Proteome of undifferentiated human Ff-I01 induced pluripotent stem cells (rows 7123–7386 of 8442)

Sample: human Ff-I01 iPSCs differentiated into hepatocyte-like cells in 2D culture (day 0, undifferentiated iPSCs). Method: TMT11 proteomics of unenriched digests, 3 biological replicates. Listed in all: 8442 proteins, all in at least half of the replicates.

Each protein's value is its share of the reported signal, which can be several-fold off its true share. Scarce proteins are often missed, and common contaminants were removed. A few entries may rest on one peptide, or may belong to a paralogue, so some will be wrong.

| gene name | protein name | amount (ppm) | seen in |
| --- | --- | --- | --- |
| CNST | Consortin | 1.7 | 2/3 |
| TNK1 | Non-receptor tyrosine-protein kinase TNK1 | 1.7 | 3/3 |
| SLC23A2 | Solute carrier family 23 member 2 | 1.7 | 3/3 |
| PLA2G6 | 85/88 kDa calcium-independent phospholipase A2 | 1.7 | 3/3 |
| PLA2G12B | Group XIIB secretory phospholipase A2-like protein | 1.7 | 3/3 |
| RCBTB1 | RCC1 and BTB domain-containing protein 1 | 1.7 | 2/3 |
| ST3GAL1 | CMP-N-acetylneuraminate-beta-galactosamide-alpha-2,3-sialyltransferase 1 | 1.7 | 3/3 |
| PNMA8A | Paraneoplastic antigen-like protein 8A | 1.7 | 3/3 |
| ACSM3 | Acyl-coenzyme A synthetase ACSM3, mitochondrial | 1.7 | 3/3 |
| MAP7D2 | MAP7 domain-containing protein 2 | 1.7 | 3/3 |
| GORAB | RAB6-interacting golgin | 1.7 | 3/3 |
| MRNIP | MRN complex-interacting protein | 1.7 | 3/3 |
| EEF2K | Eukaryotic elongation factor 2 kinase | 1.7 | 3/3 |
| MYO9A | Unconventional myosin-IXa | 1.7 | 3/3 |
| MAN2C1 | Alpha-mannosidase 2C1 | 1.7 | 3/3 |
| EURL | Protein EURL homolog | 1.7 | 2/3 |
| LENG1 | Leukocyte receptor cluster member 1 | 1.7 | 3/3 |
| IGFBP5 | Insulin-like growth factor-binding protein 5 | 1.7 | 2/3 |
| PIGN | GPI ethanolamine phosphate transferase 1 | 1.7 | 3/3 |
| ZSWIM9 | Uncharacterized protein ZSWIM9 | 1.7 | 3/3 |
| GYG2 | Glycogenin-2 | 1.7 | 3/3 |
| CDS1 | Phosphatidate cytidylyltransferase 1 | 1.7 | 2/3 |
| SNAPC2 | snRNA-activating protein complex subunit 2 | 1.7 | 3/3 |
| SUV39H1 | Histone-lysine N-methyltransferase SUV39H1 | 1.7 | 3/3 |
| ADGRD1 | Adhesion G-protein coupled receptor D1 | 1.7 | 2/3 |
| GFOD2 | Glucose-fructose oxidoreductase domain-containing protein 2 | 1.7 | 3/3 |
| TNIP1 | TNFAIP3-interacting protein 1 | 1.7 | 3/3 |
| APITD1 | Centromere protein S | 1.7 | 2/3 |
| CHFR | E3 ubiquitin-protein ligase CHFR | 1.7 | 3/3 |
| PDGFRA | Platelet-derived growth factor receptor alpha | 1.7 | 3/3 |
| UCC1 | Mammalian ependymin-related protein 1 | 1.6 | 3/3 |
| FGF17 | Fibroblast growth factor 17 | 1.6 | 2/3 |
| KLC3 | Kinesin light chain 3 | 1.6 | 2/3 |
| IGF2 | Insulin-like growth factor 2 | 1.6 | 3/3 |
| DUSP16 | Dual specificity protein phosphatase 16 | 1.6 | 2/3 |
| PAOX | Peroxisomal N(1)-acetyl-spermine/spermidine oxidase | 1.6 | 3/3 |
| MBTD1 | MBT domain-containing protein 1 | 1.6 | 2/3 |
| EFR3B | Protein EFR3 homolog B | 1.6 | 2/3 |
| DHRSX |  | 1.6 | 3/3 |
| TFPT | TCF3 fusion partner | 1.6 | 2/3 |
| MED19 | Mediator of RNA polymerase II transcription subunit 19 | 1.6 | 3/3 |
| TMTC4 | Protein O-mannosyl-transferase TMTC4 | 1.6 | 3/3 |
| ZNF282 | Zinc finger protein 282 | 1.6 | 3/3 |
| CDC7 | Cell division cycle 7-related protein kinase | 1.6 | 3/3 |
| GPC2 | Glypican-2 | 1.6 | 2/3 |
| MT-ND6 | NADH-ubiquinone oxidoreductase chain 6 | 1.6 | 3/3 |
| MTMR10 | Myotubularin-related protein 10 | 1.6 | 3/3 |
| TSC22D3 | TSC22 domain family protein 3 | 1.6 | 3/3 |
| FZD2 | Frizzled-2 | 1.6 | 3/3 |
| NCOA6 | Nuclear receptor coactivator 6 | 1.6 | 3/3 |
| SLC25A40 | Mitochondrial glutathione transporter SLC25A40 | 1.6 | 3/3 |
| ZBTB7B | Zinc finger and BTB domain-containing protein 7B | 1.6 | 3/3 |
| CLMN | Calmin | 1.6 | 3/3 |
| CAMK1 | Calcium/calmodulin-dependent protein kinase type 1 | 1.6 | 3/3 |
| ABCC5 | ATP-binding cassette sub-family C member 5 | 1.6 | 2/3 |
| STK11 | Serine/threonine-protein kinase STK11 | 1.6 | 3/3 |
| DLK1 | Protein delta homolog 1 | 1.6 | 3/3 |
| HAPSTR1 | HUWE1-associated protein modifying stress responses 1 | 1.6 | 3/3 |
| GPATCH11 | G patch domain-containing protein 11 | 1.6 | 3/3 |
| RTN1 | Reticulon-1 | 1.6 | 3/3 |
| TCN2 | Transcobalamin-2 | 1.6 | 2/3 |
| BMPR1A | Bone morphogenetic protein receptor type-1A | 1.6 | 3/3 |
| EME1 | Structure-specific endonuclease subunit EME1 | 1.6 | 2/3 |
| RENBP | N-acylglucosamine 2-epimerase | 1.6 | 3/3 |
| DZIP3 | E3 ubiquitin-protein ligase DZIP3 | 1.6 | 3/3 |
| C2CD2 | C2 domain-containing protein 2 | 1.6 | 3/3 |
| MAP3K11 | Mitogen-activated protein kinase kinase kinase 11 | 1.6 | 3/3 |
| ACOT4 | Peroxisomal succinyl-coenzyme A thioesterase | 1.6 | 2/3 |
| SP2 | Transcription factor Sp2 | 1.6 | 3/3 |
| C17orf80 | Mitochondrial nucleoid associated protein 1 | 1.6 | 2/3 |
| CDAN1 | Codanin-1 | 1.6 | 3/3 |
| NUDT7 | Peroxisomal coenzyme A diphosphatase NUDT7 | 1.6 | 2/3 |
| ASGR2 | Asialoglycoprotein receptor 2 | 1.6 | 3/3 |
| FZD8 | Frizzled-8 | 1.6 | 3/3 |
| HACD2 | Very-long-chain (3R)-3-hydroxyacyl-CoA dehydratase 2 | 1.6 | 3/3 |
| NFKBIE | NF-kappa-B inhibitor epsilon | 1.6 | 3/3 |
| MSL2 | E3 ubiquitin-protein ligase MSL2 | 1.6 | 3/3 |
| CHUK | Inhibitor of nuclear factor kappa-B kinase subunit alpha | 1.6 | 3/3 |
| TTC39B | Tetratricopeptide repeat protein 39B | 1.6 | 3/3 |
| AP4B1 | AP-4 complex subunit beta-1 | 1.6 | 3/3 |
| RIC1 | RAB6A-GEF complex partner protein 1 | 1.6 | 3/3 |
| DNAJC15 | DnaJ homolog subfamily C member 15 | 1.6 | 3/3 |
| PPP1R3D | Protein phosphatase 1 regulatory subunit 3D | 1.6 | 3/3 |
| CD99 | CD99 antigen | 1.6 | 3/3 |
| CBFA2T2 | Protein CBFA2T2 | 1.6 | 2/3 |
| SVBP | Small vasohibin-binding protein | 1.6 | 3/3 |
| CBX8 | Chromobox protein homolog 8 | 1.6 | 3/3 |
| SMTN | Smoothelin | 1.5 | 2/3 |
| HSPBAP1 | HSPB1-associated protein 1 | 1.5 | 2/3 |
| CLUAP1 | Clusterin-associated protein 1 | 1.5 | 3/3 |
| CEP120 | Centrosomal protein of 120 kDa | 1.5 | 2/3 |
| ZNF770 | Zinc finger protein 770 | 1.5 | 3/3 |
| CACNB3 | Voltage-dependent L-type calcium channel subunit beta-3 | 1.5 | 3/3 |
| NR1H2 | Oxysterols receptor LXR-beta | 1.5 | 3/3 |
| GLYCTK | Glycerate kinase | 1.5 | 3/3 |
| RASA4B | Ras GTPase-activating protein 4 | 1.5 | 3/3 |
| ZCCHC7 | Zinc finger CCHC domain-containing protein 7 | 1.5 | 3/3 |
| MAP1A | Microtubule-associated protein 1A | 1.5 | 3/3 |
| ZNF771 | Zinc finger protein 771 | 1.5 | 3/3 |
| SEC11C | Signal peptidase complex catalytic subunit SEC11 | 1.5 | 2/3 |
| PCNX3 | Pecanex-like protein 3 | 1.5 | 3/3 |
| NFAT5 | Nuclear factor of activated T-cells 5 | 1.5 | 3/3 |
| PLCD3 | 1-phosphatidylinositol 4,5-bisphosphate phosphodiesterase delta-3 | 1.5 | 3/3 |
| BBC3 | Bcl-2-binding component 3, isoforms 1/2 | 1.5 | 3/3 |
| TGFB1I1 | Transforming growth factor beta-1-induced transcript 1 protein | 1.5 | 3/3 |
| RIOK1 | Serine/threonine-protein kinase RIO1 | 1.5 | 3/3 |
| SLC26A11 | Sodium-independent sulfate anion transporter | 1.5 | 3/3 |
| AKR1B10 | Aldo-keto reductase family 1 member B10 | 1.5 | 3/3 |
| FAM76A | Protein FAM76A | 1.5 | 3/3 |
| PHF1 | PHD finger protein 1 | 1.5 | 3/3 |
| BAMBI | BMP and activin membrane-bound inhibitor homolog | 1.5 | 2/3 |
| TXNDC11 | Thioredoxin domain-containing protein 11 | 1.5 | 3/3 |
| DTX3L | E3 ubiquitin-protein ligase DTX3L | 1.5 | 3/3 |
| ZC3H3 | Zinc finger CCCH domain-containing protein 3 | 1.5 | 3/3 |
| RUSC1 | AP-4 complex accessory subunit RUSC1 | 1.5 | 3/3 |
| MTFP1 | Mitochondrial fission process protein 1 | 1.5 | 3/3 |
| TULP3 | Tubby-related protein 3 | 1.5 | 3/3 |
| MSL3 | MSL complex subunit 3 | 1.5 | 2/3 |
| KCTD21 | BTB/POZ domain-containing protein KCTD21 | 1.5 | 3/3 |
| LRRC8B | Volume-regulated anion channel subunit LRRC8B | 1.5 | 3/3 |
| GNPDA2 | Glucosamine-6-phosphate deaminase 2 | 1.5 | 3/3 |
| NAA60 | N-alpha-acetyltransferase 60 | 1.5 | 3/3 |
| ATXN7L3 | Ataxin-7-like protein 3 | 1.5 | 2/3 |
| ERRFI1 | ERBB receptor feedback inhibitor 1 | 1.5 | 3/3 |
| MGAT4B | Alpha-1,3-mannosyl-glycoprotein 4-beta-N-acetylglucosaminyltransferase B | 1.5 | 3/3 |
| XYLB | Xylulose kinase | 1.5 | 3/3 |
| KIAA1958 | Uncharacterized protein KIAA1958 | 1.5 | 2/3 |
| UBN1 | Ubinuclein-1 | 1.5 | 3/3 |
| CNKSR3 | Connector enhancer of kinase suppressor of ras 3 | 1.5 | 3/3 |
| PI4KB | Phosphatidylinositol 4-kinase beta | 1.5 | 2/3 |
| FBN1 | Fibrillin-1 | 1.5 | 3/3 |
| BCL7B | B-cell CLL/lymphoma 7 protein family member B | 1.5 | 2/3 |
| CDC42EP1 | Cdc42 effector protein 1 | 1.5 | 3/3 |
| EFS | Embryonal Fyn-associated substrate | 1.5 | 3/3 |
| ABCB11 | Bile salt export pump | 1.5 | 2/3 |
| RIMKLB | Beta-citrylglutamate synthase B | 1.5 | 2/3 |
| DKK4 | Dickkopf-related protein 4 | 1.5 | 2/3 |
| STC1 | Stanniocalcin-1 | 1.5 | 2/3 |
| ABHD17A | Alpha/beta hydrolase domain-containing protein 17A | 1.5 | 3/3 |
| HAAO | 3-hydroxyanthranilate 3,4-dioxygenase | 1.5 | 3/3 |
| TCEAL8 | Transcription elongation factor A protein-like 8 | 1.5 | 2/3 |
| AP5Z1 | AP-5 complex subunit zeta-1 | 1.5 | 3/3 |
| KIAA1549 | UPF0606 protein KIAA1549 | 1.5 | 3/3 |
| CCNL1 | Cyclin-L1 | 1.5 | 2/3 |
| LIG4 | DNA ligase 4 | 1.5 | 3/3 |
| SP4 | Transcription factor Sp4 | 1.5 | 2/3 |
| TARS3 | Threonine--tRNA ligase 2, cytoplasmic | 1.4 | 2/3 |
| ATP13A2 | Polyamine-transporting ATPase 13A2 | 1.4 | 3/3 |
| SYNGR1 | Synaptogyrin-1 | 1.4 | 3/3 |
| TRIQK | Triple QxxK/R motif-containing protein | 1.4 | 3/3 |
| WDR47 | WD repeat-containing protein 47 | 1.4 | 3/3 |
| INO80D | INO80 complex subunit D | 1.4 | 3/3 |
| ZNF202 | Zinc finger protein 202 | 1.4 | 3/3 |
| F8W181 |  | 1.4 | 3/3 |
| LCMT2 | tRNA wybutosine-synthesizing protein 4 | 1.4 | 3/3 |
| SIX4 | Homeobox protein SIX4 | 1.4 | 2/3 |
| GIPC2 | PDZ domain-containing protein GIPC2 | 1.4 | 3/3 |
| ZBTB39 | Zinc finger and BTB domain-containing protein 39 | 1.4 | 2/3 |
| CGREF1 | Cell growth regulator with EF hand domain protein 1 | 1.4 | 3/3 |
| METTL21A | Protein N-lysine methyltransferase METTL21A | 1.4 | 3/3 |
| SLC38A7 | Sodium-coupled neutral amino acid transporter 7 | 1.4 | 3/3 |
| ZBTB43 | Zinc finger and BTB domain-containing protein 43 | 1.4 | 3/3 |
| IL17RA | Interleukin-17 receptor A | 1.4 | 3/3 |
| SNX21 | Sorting nexin-21 | 1.4 | 3/3 |
| CYP4F3 | Cytochrome P450 4F3 | 1.4 | 3/3 |
| GPR180 | Integral membrane protein GPR180 | 1.4 | 3/3 |
| INAVA | Innate immunity activator protein | 1.4 | 3/3 |
| CNKSR1 | Connector enhancer of kinase suppressor of ras 1 | 1.4 | 3/3 |
| ERCC6 | DNA excision repair protein ERCC-6 | 1.4 | 3/3 |
| ZFYVE19 | Abscission/NoCut checkpoint regulator | 1.4 | 2/3 |
| FBXO45 | F-box/SPRY domain-containing protein 1 | 1.4 | 2/3 |
| EMILIN2 | EMILIN-2 | 1.4 | 3/3 |
| RAB39B | Ras-related protein Rab-39B | 1.4 | 2/3 |
| ARL6IP6 | ADP-ribosylation factor-like protein 6-interacting protein 6 | 1.4 | 3/3 |
| ITFG2 | Integrin-alpha FG-GAP repeat-containing protein 2 | 1.4 | 2/3 |
| KDM4B | Lysine-specific demethylase 4B | 1.4 | 2/3 |
| DNALI1 | Axonemal dynein light intermediate polypeptide 1 | 1.4 | 3/3 |
| IRF6 | Interferon regulatory factor 6 | 1.4 | 3/3 |
| GREM2 | Gremlin-2 | 1.4 | 3/3 |
| ACTBL2 | Beta-actin-like protein 2 | 1.4 | 3/3 |
| ORAI1 | Calcium release-activated calcium channel protein 1 | 1.4 | 3/3 |
| SNAP47 | Synaptosomal-associated protein 47 | 1.4 | 3/3 |
| MOB3B | MOB kinase activator 3B | 1.4 | 3/3 |
| ZNF581 | Zinc finger protein 581 | 1.4 | 3/3 |
| ATG14 | Beclin 1-associated autophagy-related key regulator | 1.4 | 2/3 |
| BCHE | Cholinesterase | 1.4 | 2/3 |
| RAD9A | Cell cycle checkpoint control protein RAD9A | 1.4 | 3/3 |
| LPIN1 | Phosphatidate phosphatase LPIN1 | 1.4 | 3/3 |
| VMA21 | Vacuolar ATPase assembly integral membrane protein VMA21 | 1.4 | 2/3 |
| SEMA3B | Semaphorin-3B | 1.4 | 3/3 |
| DOT1L | Histone-lysine N-methyltransferase, H3 lysine-79 specific | 1.4 | 3/3 |
| PARP9 | Protein mono-ADP-ribosyltransferase PARP9 | 1.4 | 3/3 |
| RASSF4 | Ras association domain-containing protein 4 | 1.4 | 3/3 |
| DERL2 | Derlin-2 | 1.4 | 3/3 |
| OGDHL | 2-oxoglutarate dehydrogenase-like, mitochondrial | 1.4 | 3/3 |
| VWA1 | von Willebrand factor A domain-containing protein 1 | 1.4 | 3/3 |
| RUNDC1 | RUN domain-containing protein 1 | 1.4 | 3/3 |
| TSPAN18 | Tetraspanin | 1.4 | 3/3 |
| ENDOD1 | Endonuclease domain-containing 1 protein | 1.4 | 3/3 |
| COL1A2 | Collagen alpha-2(I) chain | 1.4 | 3/3 |
| NAT9 | N-acetyltransferase 9 | 1.4 | 2/3 |
| KLF13 | Krueppel-like factor 13 | 1.4 | 3/3 |
| C9JYP6 |  | 1.4 | 3/3 |
| CCDC77 | Coiled-coil domain-containing protein 77 | 1.3 | 2/3 |
| CPM | Carboxypeptidase M | 1.3 | 2/3 |
| RWDD3 | RWD domain-containing protein 3 | 1.3 | 3/3 |
| ZFAND2B | AN1-type zinc finger protein 2B | 1.3 | 3/3 |
| SYN1 | Synapsin-1 | 1.3 | 3/3 |
| PTPN21 | Tyrosine-protein phosphatase non-receptor type 21 | 1.3 | 3/3 |
| MARCHF6 | E3 ubiquitin-protein ligase MARCHF6 | 1.3 | 3/3 |
| PUSL1 | tRNA pseudouridine synthase-like 1 | 1.3 | 3/3 |
| DDX19B | ATP-dependent RNA helicase DDX19B | 1.3 | 3/3 |
| SLC18B1 | MFS-type transporter SLC18B1 | 1.3 | 3/3 |
| KIF13A | Kinesin-like protein KIF13A | 1.3 | 2/3 |
| NR2C1 | Nuclear receptor subfamily 2 group C member 1 | 1.3 | 2/3 |
| TM7SF3 | Transmembrane 7 superfamily member 3 | 1.3 | 2/3 |
| MT1X | Metallothionein-1X | 1.3 | 2/3 |
| PHKA1 | Phosphorylase b kinase regulatory subunit alpha, skeletal muscle isoform | 1.3 | 3/3 |
| KBTBD2 | Kelch repeat and BTB domain-containing protein 2 | 1.3 | 3/3 |
| SPINK1 | Serine protease inhibitor Kazal-type 1 | 1.3 | 3/3 |
| CBY1 | Protein chibby homolog 1 | 1.3 | 3/3 |
| MAP4K4 | Mitogen-activated protein kinase kinase kinase kinase 4 | 1.3 | 3/3 |
| RAD54B | DNA repair and recombination protein RAD54B | 1.3 | 3/3 |
| ZKSCAN1 | Zinc finger protein with KRAB and SCAN domains 1 | 1.3 | 3/3 |
| SEMA3E | Semaphorin-3E | 1.3 | 3/3 |
| SMARCD3 | SWI/SNF-related matrix-associated actin-dependent regulator of chromatin subfamily D member 3 | 1.3 | 3/3 |
| GPRIN1 | G protein-regulated inducer of neurite outgrowth 1 | 1.3 | 3/3 |
| ABCC10 | ATP-binding cassette sub-family C member 10 | 1.3 | 3/3 |
| FBXO6 | F-box only protein 6 | 1.3 | 3/3 |
| PPP1R35 | Protein phosphatase 1 regulatory subunit 35 | 1.3 | 2/3 |
| TRIML2 | Probable E3 ubiquitin-protein ligase TRIML2 | 1.3 | 2/3 |
| ABCC6 | ATP-binding cassette sub-family C member 6 | 1.3 | 3/3 |
| GLTPD2 | Glycolipid transfer protein domain-containing protein 2 | 1.3 | 3/3 |
| TAF1D | TATA box-binding protein-associated factor RNA polymerase I subunit D | 1.3 | 3/3 |
| DNAJC14 | DnaJ homolog subfamily C member 14 | 1.3 | 2/3 |
| CRIP1 | Cysteine-rich protein 1 | 1.3 | 3/3 |
| RFX7 | DNA-binding protein RFX7 | 1.3 | 3/3 |
| C21orf2 | Protein C21orf2 | 1.3 | 3/3 |
| SERPINA5 | Plasma serine protease inhibitor | 1.3 | 3/3 |
| TMEM134 | Transmembrane protein 134 | 1.3 | 3/3 |
| DNAL4 | Dynein light chain 4, axonemal | 1.3 | 2/3 |
| TRIM41 | E3 ubiquitin-protein ligase TRIM41 | 1.3 | 3/3 |
| RPGRIP1L | Protein fantom | 1.3 | 3/3 |
| WTIP | Wilms tumor protein 1-interacting protein | 1.3 | 3/3 |
| EPC2 | Enhancer of polycomb homolog 2 | 1.3 | 3/3 |
| TMEM102 | Transmembrane protein 102 | 1.3 | 3/3 |
| TOB2 | Protein Tob2 | 1.3 | 3/3 |
| TMEM59 | Transmembrane protein 59 | 1.3 | 3/3 |
| TXNDC15 | Thioredoxin domain-containing protein 15 | 1.3 | 3/3 |
| KLHL42 | Kelch-like protein 42 | 1.3 | 3/3 |
| MT-ND1 | NADH-ubiquinone oxidoreductase chain 1 | 1.3 | 3/3 |
| TRAM1 | Translocating chain-associated membrane protein 1 | 1.3 | 3/3 |
| SNAPC4 | snRNA-activating protein complex subunit 4 | 1.3 | 3/3 |
| ST3GAL6 | Type 2 lactosamine alpha-2,3-sialyltransferase | 1.3 | 3/3 |
| IHH | Indian hedgehog protein | 1.3 | 3/3 |
| CEP89 | Centrosomal protein of 89 kDa | 1.3 | 2/3 |
| MARCH7 | E3 ubiquitin-protein ligase MARCH7 | 1.3 | 3/3 |
| FRZB | Secreted frizzled-related protein 3 | 1.3 | 3/3 |
| KBTBD8 | Kelch repeat and BTB domain-containing protein 8 | 1.3 | 3/3 |
| KDELR3 | ER lumen protein-retaining receptor 3 | 1.3 | 3/3 |
| RHBDD3 | Rhomboid domain-containing protein 3 | 1.3 | 3/3 |
| SLC29A3 | Equilibrative nucleoside transporter 3 | 1.3 | 3/3 |
| PEX26 | Peroxisome assembly protein 26 | 1.3 | 3/3 |
| TMEM179B | Transmembrane protein 179B | 1.3 | 3/3 |